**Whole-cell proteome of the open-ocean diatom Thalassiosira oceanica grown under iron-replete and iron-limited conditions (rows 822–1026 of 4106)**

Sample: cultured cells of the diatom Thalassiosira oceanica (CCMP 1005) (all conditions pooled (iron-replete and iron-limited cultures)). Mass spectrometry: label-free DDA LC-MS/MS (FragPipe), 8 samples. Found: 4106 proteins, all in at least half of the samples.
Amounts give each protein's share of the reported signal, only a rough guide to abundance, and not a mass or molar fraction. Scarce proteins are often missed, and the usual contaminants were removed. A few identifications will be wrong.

gene	description	abundance (%)	seen_in
THAOC_22212	Uncharacterized protein	0.012	8/8
THAOC_04282	protochlorophyllide reductase	0.012	8/8
THAOC_04498	Tubulin_C domain-containing protein	0.012	8/8
THAOC_03455	Small multi-drug export protein	0.012	8/8
THAOC_16308	glutamine--fructose-6-phosphate transaminase (isomerizing)	0.012	8/8
THAOC_28367	Desulfoferrodoxin ferrous iron-binding domain-containing protein	0.012	8/8
THAOC_20491	AAA+ ATPase domain-containing protein	0.012	8/8
THAOC_11885	Peptidyl-prolyl cis-trans isomerase	0.012	8/8
THAOC_37808	Serine/threonine-protein phosphatase	0.012	8/8
THAOC_04322	Peptidase M16 N-terminal domain-containing protein	0.012	8/8
THAOC_16820	STI1 domain-containing protein	0.012	8/8
THAOC_29315	Proteasome alpha-type subunits domain-containing protein	0.012	8/8
THAOC_00726	cGMP-dependent protein kinase	0.012	8/8
THAOC_05173	Peptidase S9 prolyl oligopeptidase catalytic domain-containing protein	0.012	8/8
THAOC_01584	HMG box domain-containing protein	0.012	8/8
THAOC_15674	Uncharacterized protein	0.012	8/8
THAOC_06229	DOMON domain-containing protein	0.012	8/8
THAOC_17030	DNRLRE domain-containing protein	0.012	8/8
THAOC_28721	Uncharacterized protein	0.012	8/8
THAOC_26876	Glycosyl hydrolase family 30 TIM-barrel domain-containing protein	0.012	8/8
THAOC_19132	glutathione dehydrogenase (ascorbate)	0.012	8/8
THAOC_16871	SdrD_B domain-containing protein	0.012	7/8
THAOC_23747	26S proteasome regulatory subunit 7-like OB domain-containing protein	0.012	8/8
THAOC_01996	Carbamoyl-phosphate synthase (glutamine-hydrolyzing)	0.012	8/8
THAOC_02323	GST N-terminal domain-containing protein	0.012	8/8
THAOC_14736	Zeta-carotene desaturase, chloroplastic/chromoplastic	0.012	8/8
THAOC_22915	Prolyl 4-hydroxylase alpha subunit domain-containing protein	0.012	8/8
THAOC_05273	GH16 domain-containing protein	0.012	8/8
THAOC_24814	Oxidoreductase FAD/NAD(P)-binding domain-containing protein	0.012	8/8
THAOC_37647	Fucoxanthin chlorophyll a/c protein	0.012	8/8
THAOC_22752	Uncharacterized protein	0.012	8/8
THAOC_27441	Uncharacterized protein	0.012	8/8
THAOC_05883	UV excision repair protein RAD23	0.012	8/8
THAOC_29427	Anthranilate phosphoribosyltransferase	0.012	8/8
THAOC_37132	Xylanase inhibitor N-terminal domain-containing protein	0.012	4/8
THAOC_25610	J domain-containing protein	0.012	8/8
THAOC_15586	Alpha-soluble NSF attachment protein	0.012	8/8
THAOC_14823	E1 ubiquitin-activating enzyme	0.012	8/8
THAOC_12335	Threonine synthase	0.012	8/8
THAOC_05286	30S ribosomal protein S15	0.011	8/8
THAOC_05958	Serine hydroxymethyltransferase	0.011	8/8
THAOC_24488	Uncharacterized protein	0.011	8/8
THAOC_27876	STI1 domain-containing protein	0.011	8/8
THAOC_14475	2-oxoacid dehydrogenase acyltransferase catalytic domain-containing protein	0.011	8/8
THAOC_04572	J domain-containing protein	0.011	8/8
THAOC_06254	Glutamate/phenylalanine/leucine/valine dehydrogenase C-terminal domain-containing protein	0.011	8/8
THAOC_29536	Nudix hydrolase domain-containing protein	0.011	8/8
THAOC_06199	Uncharacterized protein	0.011	8/8
THAOC_25871	Glucose-6-phosphate isomerase	0.011	8/8
THAOC_21709	PCI domain-containing protein	0.011	8/8
THAOC_17831	Diatom pyrenoid component 2 domain-containing protein	0.011	8/8
THAOC_19150	Proteasome subunit alpha type	0.011	8/8
THAOC_04455	Tubulin domain-containing protein	0.011	8/8
THAOC_06432	Ras-related protein Rab-18	0.011	8/8
THAOC_36607	inorganic diphosphatase	0.011	8/8
THAOC_03968	Glutaredoxin domain-containing protein	0.011	8/8
THAOC_09955	PDZ domain-containing protein	0.011	8/8
rps11	30S ribosomal protein S11, chloroplastic	0.011	8/8
THAOC_04138	Uncharacterized protein	0.011	8/8
THAOC_30502	AAA+ ATPase domain-containing protein	0.011	8/8
THAOC_34334	Uncharacterized protein	0.011	8/8
THAOC_20317	Short-chain dehydrogenase/reductase SDR	0.011	8/8
THAOC_04758	proton-translocating NAD(P)(+) transhydrogenase	0.011	8/8
THAOC_20869	Uncharacterized protein	0.011	8/8
THAOC_11385	Uncharacterized protein	0.011	8/8
THAOC_17117	J domain-containing protein	0.011	8/8
THAOC_26564	Vacuolar iron transporter 1	0.011	8/8
THAOC_23429	Chlorophyll a-b binding protein, chloroplastic	0.011	8/8
THAOC_16090	TPR_MLP1_2 domain-containing protein	0.011	8/8
THAOC_22759	Uncharacterized protein	0.011	8/8
THAOC_05822	AAA+ ATPase domain-containing protein	0.011	8/8
THAOC_07085	Alanine--tRNA ligase	0.011	8/8
THAOC_12205	cGMP-dependent protein kinase	0.011	8/8
Nrt2	High affinity nitrate transporter	0.011	7/8
THAOC_02710	PAS domain-containing protein	0.011	8/8
THAOC_31413	pyruvate carboxylase	0.011	8/8
THAOC_03006	VWFA domain-containing protein	0.011	8/8
THAOC_33854	Ubiquitin-like domain-containing protein	0.011	8/8
THAOC_17719	Proteasome alpha-type subunits domain-containing protein	0.011	8/8
THAOC_09619	Uncharacterized protein	0.011	8/8
THAOC_04927	DJ-1_PfpI domain-containing protein	0.011	8/8
THAOC_34017	Na_H_antiporter domain-containing protein	0.011	8/8
THAOC_10115	Plastid lipid-associated protein/fibrillin conserved domain-containing protein	0.011	8/8
THAOC_34292	PCI domain-containing protein	0.011	8/8
THAOC_16459	TMF_TATA_bd domain-containing protein	0.011	8/8
THAOC_35477	Sulfotransferase domain-containing protein	0.011	8/8
THAOC_18912	Uncharacterized protein	0.011	8/8
THAOC_10289	DUF6824 domain-containing protein	0.011	8/8
THAOC_35525	Aspartate/glutamate/uridylate kinase domain-containing protein	0.011	8/8
THAOC_33506	FMN hydroxy acid dehydrogenase domain-containing protein	0.011	8/8
THAOC_08760	DJ-1/PfpI domain-containing protein	0.011	8/8
THAOC_33792	Solute-binding protein family 5 domain-containing protein	0.01	8/8
THAOC_10023	Amino acid transporter	0.01	8/8
THAOC_19478	GrpE protein homolog	0.01	8/8
THAOC_22065	Rubredoxin-like domain-containing protein	0.01	8/8
THAOC_31851	Peptidase A1 domain-containing protein	0.01	8/8
THAOC_28736	Mitochondrial import inner membrane translocase subunit TIM22	0.01	8/8
rps10	30S ribosomal protein S10, chloroplastic	0.01	8/8
THAOC_12781	C3H1-type domain-containing protein	0.01	8/8
THAOC_06719	SCP domain-containing protein	0.01	8/8
THAOC_17256	Fucokinase domain-containing protein	0.01	8/8
THAOC_19739	3-beta hydroxysteroid dehydrogenase/isomerase domain-containing protein	0.01	8/8
THAOC_28540	PROTEASOME_ALPHA_1 domain-containing protein	0.01	8/8
THAOC_09218	Methylenetetrahydrofolate reductase (NAD(P)H)	0.01	8/8
THAOC_00461	Coatomer subunit delta	0.01	8/8
THAOC_11161	Uncharacterized protein	0.01	8/8
THAOC_21848	60S ribosomal protein L23	0.01	8/8
THAOC_27611	STI1 domain-containing protein	0.01	8/8
THAOC_36062	Uncharacterized protein	0.01	8/8
THAOC_05190	PEROXIDASE_4 domain-containing protein	0.01	8/8
THAOC_34688	ATP synthase F1 complex delta/epsilon subunit N-terminal domain-containing protein	0.01	8/8
THAOC_19008	Flavodoxin isoform B	0.01	6/8
THAOC_22108	ShKT domain-containing protein	0.01	8/8
THAOC_02707	Uncharacterized protein	0.01	8/8
THAOC_25255	Mitochondrial carrier protein	0.01	8/8
THAOC_03003	Peptidase M16 C-terminal domain-containing protein	0.01	8/8
THAOC_33975	Eukaryotic translation initiation factor 3 subunit G	0.01	8/8
THAOC_04512	3-phosphoshikimate 1-carboxyvinyltransferase	0.01	8/8
THAOC_02754	RPA_C domain-containing protein	0.0099	8/8
THAOC_03539	SAP domain-containing protein	0.0099	8/8
THAOC_34193	Tetratricopeptide repeat-like domain-containing protein	0.0099	8/8
THAOC_19609	NAD_binding_2 domain-containing protein	0.0099	8/8
THAOC_00016	Nitrite reductase	0.0099	8/8
THAOC_21292	Uncharacterized protein	0.0098	8/8
THAOC_13053	Uncharacterized protein	0.0098	7/8
THAOC_36620	HTH La-type RNA-binding domain-containing protein	0.0098	8/8
THAOC_02764	Uncharacterized protein	0.0097	8/8
THAOC_02408	Band 7 domain-containing protein	0.0097	8/8
THAOC_08208	Uncharacterized protein	0.0097	8/8
THAOC_11764	1-deoxy-D-xylulose-5-phosphate synthase	0.0096	8/8
THAOC_15885	Sm protein F	0.0096	8/8
THAOC_20713	EF-hand domain-containing protein	0.0096	8/8
THAOC_07390	Cation/H+ exchanger domain-containing protein	0.0096	8/8
THAOC_09500	Defective in cullin neddylation protein	0.0096	8/8
THAOC_01393	peptidylprolyl isomerase	0.0095	8/8
THAOC_37364	Plant heme peroxidase family profile domain-containing protein	0.0095	8/8
THAOC_16243	Peptidase C14 caspase domain-containing protein	0.0095	8/8
THAOC_02414	Heat shock protein 70	0.0095	8/8
THAOC_35540	6-phosphogluconate dehydrogenase, decarboxylating	0.0095	8/8
THAOC_21689	Cytosol aminopeptidase domain-containing protein	0.0095	8/8
THAOC_34874	plant cystathionine gamma-synthase	0.0095	8/8
THAOC_02468	Uncharacterized protein	0.0095	8/8
THAOC_05725	EGF-like domain-containing protein	0.0094	8/8
THAOC_36747	Uncharacterized protein	0.0094	8/8
THAOC_31043	Ribosome recycling factor domain-containing protein	0.0094	8/8
THAOC_00814	UDP-galactopyranose mutase C-terminal domain-containing protein	0.0094	8/8
THAOC_04258	EamA domain-containing protein	0.0093	8/8
THAOC_10167	Guanylate kinase/L-type calcium channel beta subunit domain-containing protein	0.0093	8/8
THAOC_04181	Superoxide dismutase	0.0093	8/8
THAOC_30165	Vesicle transport protein	0.0093	8/8
THAOC_10087	Prohibitin	0.0093	8/8
THAOC_17128	proline--tRNA ligase	0.0093	8/8
THAOC_28191	TauD/TfdA-like domain-containing protein	0.0092	8/8
THAOC_02047	STI1 domain-containing protein	0.0092	8/8
THAOC_12984	Argininosuccinate lyase	0.0092	8/8
THAOC_13366	Chitin-binding type-3 domain-containing protein	0.0092	8/8
THAOC_30775	Dihydroxy-acid dehydratase	0.0092	8/8
THAOC_08028	Uncharacterized protein	0.0092	8/8
THAOC_14642	Cytochrome-b5 reductase	0.0091	8/8
THAOC_37344	Uncharacterized protein	0.0091	8/8
THAOC_27088	Uncharacterized protein	0.0091	8/8
THAOC_19912	Citrate synthase	0.0091	8/8
THAOC_35086	rRNA 2'-O-methyltransferase fibrillarin	0.0091	8/8
THAOC_33795	DUF3506 domain-containing protein	0.009	8/8
THAOC_11870	Globin family profile domain-containing protein	0.009	8/8
THAOC_16186	Uncharacterized protein	0.009	8/8
THAOC_36788	PCI domain-containing protein	0.009	8/8
THAOC_33621	aspartate-semialdehyde dehydrogenase	0.009	8/8
THAOC_28062	Glutamine amidotransferase type-2 domain-containing protein	0.009	8/8
THAOC_33072	PABS domain-containing protein	0.009	8/8
THAOC_07480	Peptidase_M41 domain-containing protein	0.009	8/8
THAOC_37127	DEK C-terminal domain-containing protein	0.009	8/8
THAOC_00974	Cyclin-dependent kinases regulatory subunit	0.009	8/8
THAOC_07097	Pyruvate kinase	0.0089	8/8
THAOC_19107	Uncharacterized protein	0.0089	8/8
THAOC_02250	Fe2OG dioxygenase domain-containing protein	0.0089	8/8
THAOC_14562	J domain-containing protein	0.0089	8/8
THAOC_03181	AAA domain-containing protein	0.0089	8/8
THAOC_33486	Phospho-2-dehydro-3-deoxyheptonate aldolase	0.0089	8/8
THAOC_15086	20 kDa chaperonin, chloroplastic	0.0089	8/8
THAOC_13839	NADH-ubiquinone oxidoreductase 21kDa subunit N-terminal domain-containing protein	0.0088	8/8
THAOC_18650	phenylalanine--tRNA ligase	0.0088	8/8
THAOC_36955	ABC transporter domain-containing protein	0.0088	8/8
THAOC_09453	peptidylprolyl isomerase	0.0088	8/8
THAOC_27535	inorganic diphosphatase	0.0088	8/8
THAOC_12827	Calmodulin	0.0088	8/8
THAOC_18422	EH domain-containing protein	0.0087	8/8
THAOC_23142	Prefoldin subunit 2	0.0087	8/8
THAOC_09493	MFS domain-containing protein	0.0087	8/8
THAOC_12357	guanylate kinase	0.0087	8/8
THAOC_08181	NAD-dependent epimerase/dehydratase domain-containing protein	0.0087	8/8
THAOC_34093	Helicase C-terminal domain-containing protein	0.0087	8/8
THAOC_19884	Chorismate synthase	0.0087	8/8
rps9	30S ribosomal protein S9, chloroplastic	0.0087	8/8
THAOC_13591	GST N-terminal domain-containing protein	0.0086	8/8
THAOC_14807	ANK_REP_REGION domain-containing protein	0.0086	8/8
THAOC_05075	3-beta hydroxysteroid dehydrogenase/isomerase domain-containing protein	0.0086	8/8
THAOC_31027	Uncharacterized protein	0.0086	8/8
THAOC_02614	Uncharacterized protein	0.0085	8/8
THAOC_03406	GrpE protein homolog	0.0085	8/8
THAOC_03563	Nascent polypeptide-associated complex subunit beta	0.0085	8/8
THAOC_35827	DapB_C domain-containing protein	0.0085	8/8
THAOC_17129	YbaK/aminoacyl-tRNA synthetase-associated domain-containing protein	0.0085	8/8
THAOC_16427	Diatom pyrenoid component 2 domain-containing protein	0.0085	8/8
THAOC_19208	Uncharacterized protein	0.0085	8/8